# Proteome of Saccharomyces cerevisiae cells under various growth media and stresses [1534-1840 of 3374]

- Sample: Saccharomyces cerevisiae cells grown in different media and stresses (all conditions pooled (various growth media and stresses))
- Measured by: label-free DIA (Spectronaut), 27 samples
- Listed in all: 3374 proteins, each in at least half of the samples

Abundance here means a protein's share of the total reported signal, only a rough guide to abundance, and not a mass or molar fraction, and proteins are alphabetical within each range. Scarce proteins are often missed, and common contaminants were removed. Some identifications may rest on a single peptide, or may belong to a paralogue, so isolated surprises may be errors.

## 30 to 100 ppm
- AAT1, Aspartate aminotransferase, mitochondrial [Q01802]
- ADK2, GTP:AMP phosphotransferase, mitochondrial [P26364]
- AGE2, ADP-ribosylation factor GTPase-activating protein effector protein 2 [P40529]
- AHC2, ADA histone acetyltransferase complex component 2 [P25649]
- AIM2, Protein AIM2 [P39721]
- AIM24, Altered inheritance of mitochondria protein 24, mitochondrial [P47127]
- AIM6, Altered inheritance of mitochondria protein 6 [Q07716]
- ALD2, Aldehyde dehydrogenase [NAD(P)+] 1 [P47771]
- ALD3, Aldehyde dehydrogenase [NAD(P)+] 2 [P54114]
- ALE1, Lysophospholipid acyltransferase [Q08548]
- ALG11, GDP-Man:Man(3)GlcNAc(2)-PP-Dol alpha-1,2-mannosyltransferase [P53954]
- ALG2, Alpha-1,3/1,6-mannosyltransferase ALG2 [P43636]
- ALT2, Inactive alanine aminotransferase [P52892]
- APE4, Aspartyl aminopeptidase 4 [P38821]
- APL4, AP-1 complex subunit gamma-1 [Q12028]
- APL6, AP-3 complex subunit beta [P46682]
- APN1, Apurinic-apyrimidinic endonuclease 1 [P22936]
- ARG3, Ornithine carbamoyltransferase [P05150]
- ARO10, Transaminated amino acid decarboxylase [Q06408]
- ARP9, Actin-like protein ARP9 [Q05123]
- ATG2, Autophagy-related protein 2 [P53855]
- ATG42, Vacuolar serine-type carboxypeptidase ATG42 [P38109]
- ATO3, Ammonia transport outward protein 3 [Q12359]
- ATP7, ATP synthase subunit d, mitochondrial [P30902]
- AVT1, Vacuolar amino acid transporter 1 [P47082]
- BEM2, GTPase-activating protein BEM2/IPL2 [P39960]
- BOL2, BolA-like protein 2 [P53082]
- BPL1, Biotin--protein ligase [P48445]
- BPT1, Bile pigment transporter 1 [P14772]
- BRE5, UBP3-associated protein BRE5 [P53741]
- BUG1, Binder of USO1 and GRH1 protein 1 [Q12191]
- CAB2, Phosphopantothenate--cysteine ligase CAB2 [P40506]
- CAB4, Phosphopantetheine adenylyltransferase [P53332]
- CBP2, Cytochrome B pre-mRNA-processing protein 2 [P03874]
- CBP6, Cytochrome B pre-mRNA-processing protein 6 [P07253]
- CCP1, Cytochrome c peroxidase, mitochondrial [P00431]
- CDC73, Cell division control protein 73 [Q06697]
- CEG1, mRNA-capping enzyme subunit alpha [Q01159]
- CET1, mRNA-capping enzyme subunit beta [O13297]
- CGI121, EKC/KEOPS complex subunit CGI121 [Q03705]
- CHO2, Phosphatidylethanolamine N-methyltransferase [P05374]
- CIR1, Probable electron transfer flavoprotein subunit beta [P42940]
- CIR2, Probable electron transfer flavoprotein-ubiquinone oxidoreductase, mitochondrial [Q08822]
- CKB1, Casein kinase II subunit beta [P43639]
- CMK2, Calcium/calmodulin-dependent protein kinase II [P22517]
- CMP2, Serine/threonine-protein phosphatase 2B catalytic subunit A2 [P14747]
- CNE1, Calnexin homolog [P27825]
- CNM67, Chaotic nuclear migration protein 67 [P53865]
- COQ5, 2-methoxy-6-polyprenyl-1,4-benzoquinol methylase, mitochondrial [P49017]
- COX15, Heme A synthase COX15 [P40086]
- COX4, Cytochrome c oxidase subunit 4, mitochondrial [P04037]
- COX6, Cytochrome c oxidase subunit 6, mitochondrial [P00427]
- CSG2, Mannosyl phosphorylinositol ceramide synthase regulatory protein CSG2 [P35206]
- CTT1, Catalase T [P06115]
- CUE4, CUE domain-containing protein CUE4 [Q04201]
- CYC1, Cytochrome c isoform 1 [P00044]
- CYC3, Holocytochrome-c synthase [P06182]
- CYC8, General transcriptional corepressor CYC8 [P14922]
- DAP1, Damage response protein 1 [Q12091]
- DAP2, Dipeptidyl aminopeptidase B [P18962]
- DBP8, ATP-dependent RNA helicase DBP8 [P38719]
- DCP2, m7GpppN-mRNA hydrolase [P53550]
- DDI1, DNA damage-inducible protein 1 [P40087]
- DNF1, Phospholipid-transporting ATPase DNF1 [P32660]
- DOT5, Peroxiredoxin DOT5 [P40553]
- DRE2, Fe-S cluster assembly protein DRE2 [P36152]
- DUF1, DUB-associated factor 1 [Q99247]
- ECM15, UPF0045 protein ECM15 [P35195]
- ECM16, Probable ATP-dependent RNA helicase DHR1 [Q04217]
- EDC1, Enhancer of mRNA-decapping protein 1 [P53080]
- EDC3, Enhancer of mRNA-decapping protein 3 [P39998]
- EGO2, Protein EGO2 [Q3E830]
- EHD3, Small ribosomal subunit protein mS47 [P28817]
- ELP3, Elongator complex protein 3 [Q02908]
- EMC10, Endoplasmic reticulum membrane protein complex subunit 10 [Q12025]
- EMC2, ER membrane protein complex subunit 2 [P47133]
- EMC4, ER membrane protein complex subunit 4 [P53073]
- END3, Actin cytoskeleton-regulatory complex protein END3 [P39013]
- ENT4, Epsin-4 [Q07872]
- ERG28, Ergosterol biosynthetic protein 28 [P40030]
- ERG5, C-22 sterol desaturase ERG5 [P54781]
- ERO1, Endoplasmic oxidoreductin-1 [Q03103]
- ERP4, Protein ERP4 [Q12450]
- ERP5, Protein ERP5 [P38819]
- ESF2, Pre-rRNA-processing protein ESF2 [P53743]
- ESS1, Peptidyl-prolyl cis-trans isomerase ESS1 [P22696]
- EXG1, Glucan 1,3-beta-glucosidase I/II [P23776]
- FCY2, Purine-cytosine permease FCY2 [P17064]
- FIT1/FIT3, Facilitator of iron transport 1 [Q04433]
- FMP46, Putative redox protein FMP46, mitochondrial [P36141]
- GAL83, SNF1 protein kinase subunit beta-3 [Q04739]
- GCV2, Glycine dehydrogenase (decarboxylating), mitochondrial [P49095]
- GCY1, Glycerol 2-dehydrogenase (NADP(+)) [P14065]
- GET4, Golgi to ER traffic protein 4 [Q12125]
- GIM5, Prefoldin subunit 5 [Q04493]
- GLC8, Protein GLC8 [P41818]
- GON7, EKC/KEOPS complex subunit GON7 [P46984]
- GOS1, Golgi SNAP receptor complex member 1 [P38736]
- GPI17, GPI transamidase component GPI17 [Q04080]
- GPI8, GPI-anchor transamidase [P49018]
- GPM2, Phosphoglycerate mutase 2 [Q12008]
- GPN2, GPN-loop GTPase 2 [Q08726]
- GRX7, Monothiol glutaredoxin-7 [P38068]
- GSH2, Glutathione synthetase GSH2 [Q08220]
- GSY2, Glycogen [starch] synthase isoform 2 [P27472]
- HBN1, Putative nitroreductase HBN1 [Q96VH4]
- HBT1, Protein HBT1 [Q07653]
- HCA4, ATP-dependent RNA helicase HCA4 [P20448]
- HEH2, Inner nuclear membrane protein HEH2 [Q03281]
- HEM1, 5-aminolevulinate synthase, mitochondrial [P09950]
- HEM12, Uroporphyrinogen decarboxylase [P32347]
- HEM3, Porphobilinogen deaminase [P28789]
- HGH1, Protein HGH1 [P48362]
- HIF1, HAT1-interacting factor 1 [Q12373]
- HSH155, U2 snRNP component HSH155 [P49955]
- HSM3, DNA mismatch repair protein HSM3 [P38348]
- IMG2, Large ribosomal subunit protein mL49 [P25642]
- IML2, Inclusion body clearance protein IML2 [P47031]
- IMP2', Sugar utilization regulatory protein IMP2 [P32351]
- INP53, Polyphosphatidylinositol phosphatase INP53 [Q12271]
- IRC22, Increased recombination centers protein 22 [P40006]
- ISW1, ISWI chromatin-remodeling complex ATPase ISW1 [P38144]
- KAR3, Kinesin-like protein KAR3 [P17119]
- KIP3, Kinesin-like protein KIP3 [P53086]
- KRI1, Protein KRI1 [P42846]
- KTI12, Protein KTI12 [P34253]
- LAP2, Leucine aminopeptidase 2 [Q10740]
- LCB2, Serine palmitoyltransferase 2 [P40970]
- LEM3, Phospholipid-transporting ATPase accessory subunit LEM3 [P42838]
- LEU9, 2-isopropylmalate synthase 2, mitochondrial [Q12166]
- LSM12, Protein LSM12 [P38828]
- LSM2, LSM complex subunit LSM2 [P38203]
- LYS4, Homoaconitase, mitochondrial [P49367]
- MAS1, Mitochondrial-processing peptidase subunit beta [P10507]
- MCD4, GPI ethanolamine phosphate transferase 1 [P36051]
- MCM4, DNA replication licensing factor MCM4 [P30665]
- MDH2, Malate dehydrogenase, cytoplasmic [P22133]
- MET10, Sulfite reductase [NADPH] flavoprotein component [P39692]
- MET13, Methylenetetrahydrofolate reductase 2 [P53128]
- MET7, Folylpolyglutamate synthase [Q08645]
- MIA40, Mitochondrial intermembrane space import and assembly protein 40 [P36046]
- MKT1, Post-transcriptional regulator MKT1 [P40850]
- MLC2, Myosin light chain 2 [Q06580]
- MLH1, DNA mismatch repair protein MLH1 [P38920]
- MNN2, Alpha-1,2-mannosyltransferase MNN2 [P38069]
- MOT2, General negative regulator of transcription subunit 4 [P34909]
- MRPL1, Large ribosomal subunit protein uL1m [Q04599]
- MSH2, DNA mismatch repair protein MSH2 [P25847]
- MSI1, Histone-binding protein MSI1 [P13712]
- MSO1, Protein MSO1 [P53604]
- MTR10, mRNA transport regulator MTR10 [Q99189]
- MTR3, Exosome complex component MTR3 [P48240]
- MXR2, Peptide methionine sulfoxide reductase 2 [P25566]
- NAB2, Nuclear polyadenylated RNA-binding protein NAB2 [P32505]
- NAB3, Nuclear polyadenylated RNA-binding protein 3 [P38996]
- NAM7, ATP-dependent helicase NAM7 [P30771]
- NCE103, Carbonic anhydrase [P53615]
- NDC80, Kinetochore protein NDC80 [P40460]
- NFU1, NifU-like protein, mitochondrial [P32860]
- NGR1, Negative growth regulatory protein NGR1 [P32831]
- NNT1, Protein N-terminal and lysine N-methyltransferase EFM7 [Q05874]
- NOP4, Nucleolar protein 4 [P37838]
- NRD1, Protein NRD1 [P53617]
- NSA2, Ribosome biogenesis protein NSA2 [P40078]
- NUM1, Nuclear migration protein NUM1 [Q00402]
- NUP145, Nucleoporin NUP145 [P49687]
- NUP159, Nucleoporin NUP159 [P40477]
- NUP53, Nucleoporin NUP53 [Q03790]
- NYV1, Vacuolar v-SNARE NYV1 [Q12255]
- ODC2, Mitochondrial 2-oxodicarboxylate carrier 2 [Q99297]
- OTU2, OTU domain-containing protein 2 [P38747]
- PAR32, Protein PAR32 [Q12515]
- PBA1, Proteasome chaperone 1 [Q05778]
- PBP1, PAB1-binding protein 1 [P53297]
- PBS2, MAP kinase kinase PBS2 [P08018]
- PET10, Protein PET10 [P36139]
- PET191, Mitochondrial protein PET191 [Q02772]
- PEX11, Peroxisomal membrane protein PMP27 [Q12462]
- PEX30, Peroxisomal membrane protein PEX30 [Q06169]
- PHM7, Phosphate metabolism protein 7 [Q12252]
- PHO85, Cyclin-dependent protein kinase PHO85 [P17157]
- PHS1, Very-long-chain (3R)-3-hydroxyacyl-CoA dehydratase PHS1 [P40857]
- PIB2, Glutamine sensor PIB2 [P53191]
- PIS1, CDP-diacylglycerol--inositol 3-phosphatidyltransferase [P06197]
- PKR1, V-type ATPase assembly factor PKR1 [Q03880]
- PLB2, Lysophospholipase 2 [Q03674]
- PMR1, Calcium-transporting ATPase 1 [P13586]
- POM34, Nucleoporin POM34 [Q12445]
- PPH21, Serine/threonine-protein phosphatase PP2A-1 catalytic subunit [P23594]
- PPX1, Polyphosphatase [P38698]
- PRO1, Glutamate 5-kinase [P32264]
- PRP5, Pre-mRNA-processing ATP-dependent RNA helicase PRP5 [P21372]
- PTC5, [Pyruvate dehydrogenase [acetyl-transferring]]-phosphatase 1, mitochondrial [Q12511]
- PTH2, Peptidyl-tRNA hydrolase 2 [P34222]
- PUF3, mRNA-binding protein PUF3 [Q07807]
- PUS7, Multisubstrate pseudouridine synthase 7 [Q08647]
- PUT2, Delta-1-pyrroline-5-carboxylate dehydrogenase, mitochondrial [P07275]
- QCR7, Cytochrome b-c1 complex subunit 7, mitochondrial [P00128]
- QNS1, Glutamine-dependent NAD(+) synthetase [P38795]
- RAD6, Ubiquitin-conjugating enzyme E2 2 [P06104]
- RAT1, 5'-3' exoribonuclease 2 [Q02792]
- RBK1, Ribokinase [P25332]
- RCF2, Respiratory supercomplex factor 2, mitochondrial [P53721]
- RCK2, Serine/threonine-protein kinase RCK2 [P38623]
- RCL1, rRNA processing protein RCL1 [Q08096]
- REH1, Cytoplasmic 60S subunit biogenesis factor REH1 [Q06709]
- REI1, Cytoplasmic 60S subunit biogenesis factor REI1 [P38344]
- REX2, Oligoribonuclease, mitochondrial [P54964]
- RFA3, Replication factor A protein 3 [P26755]
- RMT2, Protein arginine N-methyltransferase 2 [Q03305]
- RPB7, DNA-directed RNA polymerase II subunit RPB7 [P34087]
- RPC82, DNA-directed RNA polymerase III subunit RPC3 [P32349]
- RPL39, Large ribosomal subunit protein eL39 [P04650]
- RPL9B, Large ribosomal subunit protein uL6B [P51401]
- RRP17, Ribosomal RNA-processing protein 17 [Q04031]
- RRT14, Regulator of rDNA transcription protein 14 [P40470]
- RTG2, Retrograde regulation protein 2 [P32608]
- SCH9, Serine/threonine-protein kinase SCH9 [P11792]
- SCW10, Probable family 17 glucosidase SCW10 [Q04951]
- SDS23, Protein SDS23 [P53172]
- SEC1, Protein transport protein SEC1 [P30619]
- SEC72, Translocation protein SEC72 [P39742]
- SFT1, Protein transport protein SFT1 [P43682]
- SFT2, Protein transport protein SFT2 [P38166]
- SGN1, RNA-binding protein SGN1 [P40561]
- SHE4, SWI5-dependent HO expression protein 4 [P51534]
- SIM1, Probable secreted beta-glucosidase SIM1 [P40472]
- SIR2, NAD-dependent histone deacetylase SIR2 [P06700]
- SIS2, Phosphopantothenoylcysteine decarboxylase subunit SIS2 [P36024]
- SIT4, Serine/threonine-protein phosphatase PP1-1 [P20604]
- SLM1, Phosphatidylinositol 4,5-bisphosphate-binding protein SLM1 [P40485]
- SLX9, Ribosome biogenesis protein SLX9 [P53251]
- SMD2, Small nuclear ribonucleoprotein Sm D2 [Q06217]
- SML1, Ribonucleotide reductase inhibitor protein SML1 [Q04964]
- SNL1, HSP70 co-chaperone SNL1 [P40548]
- SNT1, Probable DNA-binding protein SNT1 [P25357]
- SPA2, Protein SPA2 [P23201]
- SPO7, Sporulation-specific protein SPO7 [P18410]
- SPT4, Transcription elongation factor SPT4 [P32914]
- SSM4, ERAD-associated E3 ubiquitin-protein ligase DOA10 [P40318]
- STF1, F(1)-ATPase inhibitor STF1, mitochondrial [P01098]
- SWI3, SWI/SNF complex subunit SWI3 [P32591]
- SYO1, Synchronized import protein 1 [Q07395]
- TAF11, Transcription initiation factor TFIID subunit 11 [Q04226]
- TAH11, Cell division cycle protein CDT1 [P47112]
- TAN1, tRNA acetyltransferase TAN1 [P53072]
- TAT1, Valine/tyrosine/tryptophan amino-acid permease 1 [P38085]
- TAZ1, Tafazzin [Q06510]
- TDA3, Putative oxidoreductase TDA3 [P38758]
- TFS1, Carboxypeptidase Y inhibitor [P14306]
- TIM11, ATP synthase subunit e, mitochondrial [P81449]
- TMA17, Translation machinery-associated protein 17 [Q12513]
- TOR2, Serine/threonine-protein kinase TOR2 [P32600]
- TPO3, Polyamine transporter 3 [Q06451]
- TPS3, Trehalose synthase complex regulatory subunit TPS3 [P38426]
- TPT1, tRNA 2'-phosphotransferase [Q12272]
- TRM2, tRNA (uracil(54)-C(5))-methyltransferase [P33753]
- TRM82, tRNA (guanine-N(7)-)-methyltransferase non-catalytic subunit TRM82 [Q03774]
- TRZ1, Ribonuclease Z [P36159]
- TVP38, Golgi apparatus membrane protein TVP38 [P36164]
- TWF1, Twinfilin-1 [P53250]
- TYR1, Prephenate dehydrogenase [NADP(+)] [P20049]
- UBP1, Ubiquitin carboxyl-terminal hydrolase 1 [P25037]
- UBP3, Ubiquitin carboxyl-terminal hydrolase 3 [Q01477]
- UBX4, UBX domain-containing protein 4 [P54730]
- UFD2, E4 ubiquitin-protein ligase UFD2 [P54860]
- UGA2, Succinate-semialdehyde dehydrogenase [NADP(+)] [P38067]
- URA8, CTP synthase 2 [P38627]
- URB1, Nucleolar pre-ribosomal-associated protein 1 [P34241]
- URE2, Transcriptional regulator URE2 [P23202]
- USO1, Intracellular protein transport protein USO1 [P25386]
- UTP11, U3 small nucleolar RNA-associated protein 11 [P34247]
- UTP20, U3 small nucleolar RNA-associated protein 20 [P35194]
- UTP23, rRNA-processing protein UTP23 [Q12339]
- UTP4, U3 small nucleolar RNA-associated protein 4 [Q06679]
- UTP5, U3 small nucleolar RNA-associated protein 5 [Q04177]
- UTP9, U3 small nucleolar RNA-associated protein 9 [P38882]
- VAN1, Mannan polymerase I complex VAN1 subunit [P23642]
- VHT1, Vitamin H transporter [P53241]
- VIP1, Inositol hexakisphosphate and diphosphoinositol-pentakisphosphate kinase [Q06685]
- VPS27, Vacuolar protein sorting-associated protein 27 [P40343]
- VPS29, Vacuolar protein sorting-associated protein 29 [P38759]
- VPS53, Vacuolar protein sorting-associated protein 53 [P47061]
- VRP1, Verprolin [P37370]
- WHI4, Protein WHI4 [Q07655]
- YBL028C, UPF0642 protein YBL028C [P38202]
- YBR287W, Uncharacterized transporter YBR287W [P38355]
- YCR051W, Ankyrin repeat-containing protein YCR051W [P25631]
- YDL144C, Uncharacterized protein YDL144C [Q07589]
- YDR061W, Uncharacterized ABC transporter ATP-binding protein YDR061W [Q12298]
- YFR018C, Uncharacterized protein YFR018C [P43599]
- YGR111W, Uncharacterized protein YGR111W [P53265]
- YGR210C, Uncharacterized GTP-binding protein YGR210C [P42942]
- YGR283C, Putative methyltransferase YGR283C [P53336]
- YHI9, Uncharacterized isomerase YHI9 [P38765]
- YHM2, Citrate/oxoglutarate carrier protein [Q04013]
- YIL108W, Putative zinc metalloproteinase YIL108W [P40483]
- YIP4, Protein YIP4 [P53093]
- YLR225C, Uncharacterized SVF1-like protein YLR225C [Q05948]
- YLR419W, Putative ATP-dependent RNA helicase YLR419W [Q06698]
- YMR178W, Uncharacterized protein YMR178W [Q03219]
- YOL098C, Uncharacterized protein YOL098C [Q12496]
- YOR131C, Uncharacterized hydrolase YOR131C [Q12486]
- YPR127W, Putative pyridoxal reductase [Q06494]
- YPR148C, Uncharacterized protein YPR148C [Q06523]
- ZRC1, Vacuolar zinc transporter ZRC1 [P20107]
- ZTA1, Probable quinone oxidoreductase [P38230]